## Danio rerio srsf2a Serine/arginine-rich splicing factor 2 [Q7ZV13]

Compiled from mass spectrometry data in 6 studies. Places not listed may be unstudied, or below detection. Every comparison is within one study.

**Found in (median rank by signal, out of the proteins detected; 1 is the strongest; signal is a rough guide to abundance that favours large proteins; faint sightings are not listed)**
endothelial cells  #490 of 2000 (1 study)
larval trunk  #1300 of 5700 (1 study)
eye  #1500 of 2700 (1 study)
atrium  #2100 of 5300 (1 study)
PAC2 cells  #2400 of 6400 (1 study)
ventricle  #2300 of 5000 (1 study)
liver  #2700 of 5200 (1 study)